Cholesterol sulfate

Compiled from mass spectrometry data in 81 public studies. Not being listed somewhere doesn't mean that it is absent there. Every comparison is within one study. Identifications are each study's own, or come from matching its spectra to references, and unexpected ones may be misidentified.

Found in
liver (Mus musculus) | 7 studies
blood plasma (Homo sapiens) | 6 studies
blood serum (Mus musculus) | 6 studies
heart (Mus musculus) | 4 studies
blood serum (Homo sapiens) | 3 studies
left ventricle (Homo sapiens) | 3 studies
skeletal muscle (Mus musculus) | 3 studies
cerebral cortex (Mus musculus) | 3 studies
skeletal muscle (Bos taurus) | 2 studies
right ventricle (Homo sapiens) | 2 studies
iPSC-derived microglia (Homo sapiens) | 2 studies
feces (Homo sapiens) | 2 studies
brain (Mus musculus) | 2 studies
small intestine (Mus musculus) | 2 studies
small intestine contents (Mus musculus) | 2 studies
basal ganglia (Mus musculus) | 2 studies
cerebellum (Mus musculus) | 2 studies
hippocampus (Mus musculus) | 2 studies
hypothalamus (Mus musculus) | 2 studies
medulla (Mus musculus) | 2 studies
midbrain (Mus musculus) | 2 studies
olfactory bulb (Mus musculus) | 2 studies
pons (Mus musculus) | 2 studies
thalamus (Mus musculus) | 2 studies
CD8+ T cells (Mus musculus) | 2 studies
liver (Rattus norvegicus) | 2 studies
right ventricle (Rattus norvegicus) | 2 studies
blood plasma (Rattus norvegicus) | 2 studies
cultured cells (Trypanosoma brucei brucei) | 2 studies
whole animal (Caenorhabditis elegans) | 1 study
MDCK cells (Canis lupus familiaris) | 1 study
larva (Danio rerio) | 1 study
pancreas (Homo sapiens) | 1 study
urine (Homo sapiens) | 1 study
prostate (Homo sapiens) | 1 study
pancreatic cyst fluid (Homo sapiens) | 1 study
fibroblasts (Homo sapiens) | 1 study
MCF7 cells (Homo sapiens) | 1 study
jejunum lumen (Homo sapiens) | 1 study
blood platelets (Homo sapiens) | 1 study
blood (Homo sapiens) | 1 study
amniotic fluid (Homo sapiens) | 1 study
MIA PaCa-2 cells (Homo sapiens) | 1 study
HAP1 cells (Homo sapiens) | 1 study
A-498 cells (Homo sapiens) | 1 study
UMRC-2 cells (Homo sapiens) | 1 study
UMRC-6 cells (Homo sapiens) | 1 study
HEK293 cells (Homo sapiens) | 1 study
microglia (Homo sapiens) | 1 study
right atrium (Homo sapiens) | 1 study
C2C12 cells (Mus musculus) | 1 study
adrenal gland (Mus musculus) | 1 study
brown adipose tissue (Mus musculus) | 1 study
ear skin (Mus musculus) | 1 study
eye (Mus musculus) | 1 study
feces (Mus musculus) | 1 study
kidney (Mus musculus) | 1 study
testis (Mus musculus) | 1 study
white adipose tissue (Mus musculus) | 1 study
placenta (Mus musculus) | 1 study
epididymal adipose tissue (Mus musculus) | 1 study
kidney cortex (Mus musculus) | 1 study
soft tissue sarcoma (Mus musculus) | 1 study
lung (Mus musculus) | 1 study
skeletal muscle (tibialis anterior) (Mus musculus) | 1 study
skeletal muscle (upper arm) (Mus musculus) | 1 study
cecum (Mus musculus with Escherichia coli) | 1 study
cecum (Mus musculus) | 1 study
hematopoietic stem and progenitor cells (Mus musculus) | 1 study
blood plasma (Mus musculus) | 1 study
spleen B cells (Mus musculus) | 1 study
cecal contents (Mus musculus) | 1 study
cecal contents (Mus musculus with Eggerthella lenta) | 1 study
large intestine contents (Mus musculus) | 1 study
large intestine contents (Mus musculus with Eggerthella lenta) | 1 study
small intestine contents (Mus musculus with Eggerthella lenta) | 1 study
cultured kidney cells (Mus musculus) | 1 study
bone marrow-derived macrophages (Mus musculus) | 1 study
bronchoalveolar lavage fluid (Mus musculus) | 1 study
extensor digitorum longus muscle (Mus musculus) | 1 study
soleus muscle (Mus musculus) | 1 study
microglia (Mus musculus) | 1 study
cortex (Mus musculus) | 1 study
rumen fluid (Ovis aries) | 1 study
infected red blood cells (Plasmodium falciparum with Homo sapiens) | 1 study
kidney (Rattus norvegicus) | 1 study
lung (Rattus norvegicus) | 1 study
white adipose tissue (Rattus norvegicus) | 1 study
blood plasma (Tamiasciurus hudsonicus) | 1 study
tadpole (Xenopus tropicalis) | 1 study
tail (Xenopus tropicalis) | 1 study

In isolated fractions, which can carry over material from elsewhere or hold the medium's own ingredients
cardiac fibroblasts, culture medium (Homo sapiens) | 1 study
culture medium (Mus musculus) | 1 study

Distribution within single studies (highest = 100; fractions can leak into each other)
Mus musculus: cerebellum 100, medulla 80, pons 64, olfactory bulb 36, down to hippocampus 21
Mus musculus: cerebellum 100, pons 54, olfactory bulb 49, medulla 48, down to basal ganglia 25

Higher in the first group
STZ plus high-fat diet (STAM) vs control at 4 weeks of age — serum of male C57BL/6 STAM-model mice at 4 weeks of age — 1.6-fold (n=5)
bleomycin (4 weeks) vs saline — bronchoalveolar lavage fluid of adult male C57BL/6 mice — 1.7-fold (n=6)
16 weeks vs 3 weeks old — cerebellum of male and female C57BL/6NCrl mice — 3.4-fold (n=16)
59 weeks vs 16 weeks old — cerebellum of male and female C57BL/6NCrl mice — 1.6-fold (n=16)
medium after 10 h of activated T cell culture vs blank medium at 10 h — culture medium conditioned by activated mouse OT-I CD8+ T cells vs cell culture medium without cells, incubated for 10 h — 2.2-fold (n=3)
medium after 30 h of activated T cell culture vs blank medium at 30 h — culture medium conditioned by activated mouse OT-I CD8+ T cells vs cell culture medium without cells, incubated for 30 h — 2-fold (n=3)
Gpr34 knockout vs wild type, without APP knock-in, 8 months old — FACS-sorted microglia from brains of mice — 1.7-fold (n=10)

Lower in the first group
E. lenta AB12n2 colonization vs germ-free — serum of gnotobiotic male C57BL/6J mice — 1.8-fold (n=4)
MMV688797 (0.5 µM, 5 h) vs DMSO — cultured bloodstream-form Trypanosoma brucei brucei strain 427 cells — 1.6-fold (n=4)
GBA1 knockout vs wild type — human iPSC-derived microglia-like cells (iMG) — 2.3-fold (n=3)

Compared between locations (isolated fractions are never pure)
cerebellum vs cerebral cortex, both 16 weeks old — Mus musculus — 2.5-fold higher (n=16)
cerebellum vs cerebral cortex — brain regions of 92-week-old wild-type C57BL/6N mice — 2.9-fold higher (n=16)